# Escherichia coli BW25113 ΔargR in M9 glucose with casamino acids versus glucose alone

An E. coli K-12 strain lacking argR, the repressor of the arginine biosynthesis and transport genes, was grown exponentially in M9 minimal medium with glucose, either alone or with casamino acids. Casamino acids are an acid hydrolysate of casein that supplies most amino acids, though acid hydrolysis destroys much of the tryptophan. Whole-cell proteomes were compared as part of a study on why cytoplasmic diffusion of large particles varies between growth conditions.

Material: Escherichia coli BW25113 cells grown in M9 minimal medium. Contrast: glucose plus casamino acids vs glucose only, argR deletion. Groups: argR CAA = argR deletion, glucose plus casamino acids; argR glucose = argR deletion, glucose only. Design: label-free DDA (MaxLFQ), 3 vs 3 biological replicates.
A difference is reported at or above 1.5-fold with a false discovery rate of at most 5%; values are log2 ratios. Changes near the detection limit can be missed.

Of 1505 proteins tested, 100 were higher and 239 lower in “argR CAA” than in “argR glucose”.

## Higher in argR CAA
putA: +5.3; kbl: +5.0; tsr: +4.0; gadA: +3.9; gadC: +3.1; asnA: +3.1; oppF: +3.0; fliC: +2.8; oppD: +2.6; hdeB: +2.5; dadA: +2.5; oppB: +2.4.
tdh: +2.4; artP: +2.4; dadX: +2.3; artI: +2.2; hdeA: +2.1; yjbJ: +2.0; gcvT: +2.0; tar: +1.9; gcvP: +1.8; slp: +1.7; lysU: +1.7; nadA: +1.7.
mqo: +1.6; oppA: +1.6; ddlA: +1.6; lipA: +1.5; trpA: +1.5; trpB: +1.4; trpE: +1.4; ygiW: +1.4; nadB: +1.3; frdA: +1.3; trpGD: +1.3; pckA: +1.3.
trpC: +1.3; asnB: +1.1; aroH: +1.1; pdhR: +1.1; aceF: +1.1; aceE: +1.1; ackA: +1.1; evgA: +1.0; yqaB: +1.0; iadA: +1.0; bfr: +1.0; gcvH: +1.0.
pyrG: +1.0; efeO: +1.0; rfbC: +1.0; hscA: +0.9; deaD: +0.9; rffG: +0.9; rpmH: +0.9; dps: +0.9; mprA: +0.9; alaA: +0.8; pdxY: +0.8; pta: +0.8.
rnpA: +0.8; grcA: +0.8; purF: +0.8; insH21/insH11/insH10/…: +0.8; miaB: +0.8; wecC: +0.7; fabF: +0.7; serS: +0.7; fadL: +0.7; degP: +0.7; uvrY: +0.7; nuoG: +0.7.
folA: +0.7; mukF: +0.7; rapA: +0.7; rplQ: +0.7; emrA: +0.7; ybhA: +0.7; rsmB: +0.7; rlmN: +0.6; yhiI: +0.6; gsk: +0.6; thiI: +0.6; queE: +0.6.
ydbK: +0.6; glf: +0.6; ribB: +0.6; fbp: +0.6; cyoB: +0.6; rplP: +0.6; rfbB: +0.6.

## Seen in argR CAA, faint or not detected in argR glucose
mtr: 3/3 replicates; eco: 3/3 replicates; yfdI: 3/3 replicates; btsT: 3/3 replicates; mdtE: 3/3 replicates; fdoG: 3/3 replicates; mlaE: 3/3 replicates; cheA: 3/3 replicates; cheZ: 3/3 replicates.

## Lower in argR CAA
livJ: -7.2; metF: -7.2; lysC: -7.1; ilvC: -6.9; metB: -6.7; metE: -6.3; leuA: -5.9; ilvI: -4.3; leuB: -4.3; aroF: -4.3; metC: -3.9; leuC: -3.9; leuD: -3.8; gdhA: -3.5; metQ: -3.5; cysD: -3.3; metL: -3.2; cysN: -3.2; cysI: -3.1; cysJ: -3.0; cysP: -3.0; hcxB: -2.6.
ilvN: -2.6; modF: -2.6; folE: -2.5; cysA: -2.5; nlpA: -2.3; gatY: -2.3; metN: -2.2; sstT: -2.2; pheA: -2.2; cysH: -2.2; hmp: -2.2; argT: -2.2; ilvB: -2.1; aceA: -2.1; cysM: -1.9; yfcF: -1.9; fhuE: -1.9; gatB: -1.9; serA: -1.9; thrB: -1.8; tyrA: -1.8; metH: -1.8.
aceB: -1.8; hisG: -1.8; hisC: -1.8; ilvD: -1.7; aroG: -1.7; ftnA: -1.7; ompF: -1.7; pntB: -1.7; thrA: -1.7; ilvA: -1.7; gatA: -1.6; hisF: -1.6; ilvE: -1.6; hisD: -1.6; pntA: -1.6; tcyJ: -1.6; yceI: -1.6; metK: -1.6; cysK: -1.5; pliG: -1.5; thrC: -1.5; hisH: -1.4.
cusR: -1.4; yqhD: -1.4; gatZ: -1.4; hisB: -1.4; sodC: -1.4; hisA: -1.4; sufS: -1.4; DNQ45_12795: -1.4; moaB: -1.4; tcyN: -1.4; fepA: -1.3; gsiB: -1.3; tyrB: -1.3; asd: -1.3; lrp: -1.3; serC: -1.3; yghU: -1.3; hchA: -1.3; osmC: -1.2; dcyD: -1.2; mglB: -1.2; dppA: -1.2.
gltA: -1.2; tcyP: -1.2; yniA: -1.2; entB: -1.2; tcyL: -1.1; curA: -1.1; metJ: -1.1; aroA: -1.1; ynhG: -1.1; moaD: -1.1; cycA: -1.1; glgX: -1.1; yedE: -1.1; entF: -1.0; qorA: -1.0; moaC: -1.0; acs: -1.0; hpf: -1.0; aldA: -1.0; aspC: -1.0; gltI: -1.0; msrA: -1.0.
moaE: -1.0; ydeI: -1.0; argB: -1.0; add: -1.0; grxB: -1.0; yqjG: -1.0; yahO: -0.9; ysgA: -0.9; artJ: -0.9; gstA: -0.9; hisI: -0.9; sufA: -0.9; gstB: -0.9; yeaG: -0.9; znuA: -0.9; yceF: -0.9; ydhR: -0.9; glk: -0.9; yhbW: -0.9; entE: -0.8; dld: -0.8; azoR: -0.8.
yahK: -0.8; copA: -0.8; ymjA: -0.8; kbp: -0.8; gsiA: -0.8; dapB: -0.8; ymdB: -0.8; tas: -0.8; poxB: -0.8; galK: -0.8; talA: -0.8; ybeL: -0.8; aroD: -0.8; yaeH: -0.8; gltD: -0.8; yciK: -0.8; uspE: -0.8; yeaO: -0.8; ydcF: -0.8; pepT: -0.7; gltB: -0.7; ygdI: -0.7.
yibT: -0.7; yajO: -0.7; sufB: -0.7; sufC: -0.7; fpr: -0.7; aroL: -0.7; xynR: -0.7; ytfB: -0.7; iraP: -0.7; yebE: -0.7; putP: -0.7; yegP: -0.7; pdxI: -0.7; pfkB: -0.7; solA: -0.7; rssB: -0.7; argP: -0.7; speC: -0.7; glgC: -0.7; menI: -0.7; yaeP: -0.7; btuE: -0.7.
avtA: -0.7; bioD1: -0.6; aroC: -0.6; nagK: -0.6; manZ: -0.6; cpxR: -0.6; qorB: -0.6; prkB: -0.6; treA: -0.6; dapE: -0.6; pheT: -0.6; amn: -0.6; racR: -0.6; tesA: -0.6; rseA: -0.6; ppc: -0.6; asmA: -0.6; yebF: -0.6; bioA: -0.6; yidR: -0.6.

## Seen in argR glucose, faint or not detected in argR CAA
livK: 3/3 replicates; ybdL: 3/3 replicates; metR: 3/3 replicates; metI: 3/3 replicates; ilvH: 3/3 replicates; cusF: 3/3 replicates; hcxA: 3/3 replicates; mepS: 3/3 replicates; mmuM: 3/3 replicates; cusB: 3/3 replicates; lysA: 3/3 replicates; yhjE: 3/3 replicates; shiA: 3/3 replicates; cusC: 3/3 replicates; cusA: 3/3 replicates; lysP: 3/3 replicates; ycgM: 3/3 replicates; livG: 3/3 replicates; cusS: 3/3 replicates; nrdE: 3/3 replicates; nrdF: 3/3 replicates; chaB: 3/3 replicates.
dtd: 3/3 replicates; fic: 3/3 replicates; nrdD: 3/3 replicates; pqqL: 3/3 replicates; livF: 3/3 replicates; yddB: 3/3 replicates; ybdK: 3/3 replicates; ygaP: 3/3 replicates; yciW: 3/3 replicates; yffB: 3/3 replicates; mobA: 3/3 replicates; livM: 3/3 replicates; plsX: 3/3 replicates; garR: 3/3 replicates; yedI: 3/3 replicates; rimJ: 3/3 replicates; fes: 3/3 replicates; DNQ45_10040: 3/3 replicates; astC: 3/3 replicates; ybfA: 3/3 replicates; ybhP: 3/3 replicates.

With casamino acids, enzymes for methionine, leucine, branched-chain amino acid and sulfate assimilation fall sharply, while enzymes that break down amino acids rise: PutA for proline, Tdh and Kbl for threonine, DadA and DadX for alanine, and the glycine cleavage system. Tryptophan synthesis and uptake (TrpA, AroH, Mtr) go up, which fits the loss of tryptophan during acid hydrolysis of casein. Arginine biosynthesis enzymes are not among the changes, as expected when ArgR is absent.